Title: Escherichia coli atpC, ATP synthase epsilon chain

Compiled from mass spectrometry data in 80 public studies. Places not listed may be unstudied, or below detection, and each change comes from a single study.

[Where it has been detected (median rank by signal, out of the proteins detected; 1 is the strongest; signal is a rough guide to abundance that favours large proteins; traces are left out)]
cultured cells (Escherichia coli with Escherichia phage hildybeyeler) — #440 of 2400 (1 study)
adhered cells — #330 of 1000 (1 study)
cultured cells (Escherichia coli with Eggerthella lenta) — #420 of 1300 (1 study)
cultured cells — #490 of 1600 (67 studies, middle half 340 to 710)
cultured cells (Escherichia coli with Escherichia virus T7) — #650 of 2700 (1 study)
cultured cells (Escherichia coli with Piromyces finnis) — #590 of 1600 (1 study)
biofilm — #950 of 2200 (2 studies, 260 to 1600)

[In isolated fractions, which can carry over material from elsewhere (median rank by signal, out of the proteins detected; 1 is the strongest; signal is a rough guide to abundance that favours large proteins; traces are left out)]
cultured cells, membrane vesicles, gradient fraction 2 — #72 of 760 (1 study)
cultured cells, membrane vesicles, gradient fraction 4 — #140 of 2000 (1 study)
cultured cells, membrane vesicles, gradient fraction 3 — #140 of 1600 (1 study)
cultured cells, 50S ribosomal subunits — #110 of 560 (1 study)
cultured cells, Tris/Triton X-100-soluble fraction — #140 of 820 (1 study)
cultured cells, soluble high molecular weight fraction — #220 of 1800 (1 study)
cultured cells, inclusion bodies — #190 of 1100 (1 study)
cultured cells, insoluble fraction — #280 of 2000 (2 studies, 200 to 360)
cultured cells, membranes — #280 of 1600 (2 studies, 260 to 290)
cultured cells, membrane vesicles, gradient fraction 6 — #380 of 2000 (1 study)
cultured cells, 40S particles — #280 of 1000 (1 study)
cultured cells, membrane vesicles, gradient fraction 5 — #410 of 2000 (1 study)
cultured cells, membrane vesicles, gradient fraction 7 — #430 of 2000 (1 study)

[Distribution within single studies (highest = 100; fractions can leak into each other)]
fractions of cultured cells: membrane vesicles, gradient fraction 4 100, membrane vesicles, gradient fraction 3 86, membrane vesicles, gradient fraction 2 85, membranes 54, down to membrane vesicles 11
fractions of cultured cells: Tris/Triton X-100-soluble fraction 100, Tris/SDS-soluble fraction 30

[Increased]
exponential phase vs lag phase, in Escherichia coli K-12 DH5α cells grown in M9LB medium: 1.4-fold (n=3)
evolved K4Me1 vs K4e parental strain, in engineered formatotrophic Escherichia coli K4 strains: 5.7-fold (n=3)
evolved K4Me2 vs K4e parental strain, in engineered formatotrophic Escherichia coli K4 strains: 4.4-fold (n=3)

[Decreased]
pta mutant vs wild type, in Escherichia coli cells: 2.1-fold (n=3)
20S particles vs 30S particles, both in rneΔMTS strain, in 20S particles from sucrose gradients of Escherichia coli K-12 cells vs 30S ribosomal particles from sucrose gradients of Escherichia coli K-12 cells: 2.7-fold (n=3)
early stationary phase vs exponential phase, in Escherichia coli K-12 DH5α cells grown in M9LB medium: 1.8-fold (n=3)
nitroxoline-resistant mutant M10 vs wild type, in Escherichia coli ATCC 25922 grown to early stationary phase in Mueller-Hinton broth: 1.5-fold (n=4)

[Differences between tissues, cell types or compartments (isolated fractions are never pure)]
Tris/Triton X-100-soluble fraction vs Tris-soluble fraction, in Escherichia coli K-12 MG1655 cells grown in LB to early stationary phase: quantified only in Triton-soluble (n=3)
Tris/SDS-soluble fraction vs Tris-soluble fraction, in Escherichia coli K-12 MG1655 cells grown in LB to early stationary phase: quantified only in SDS-soluble (n=3)
outer membrane vesicles vs parent whole bacteria, in Escherichia coli cultured cells: 11-fold lower (n=3)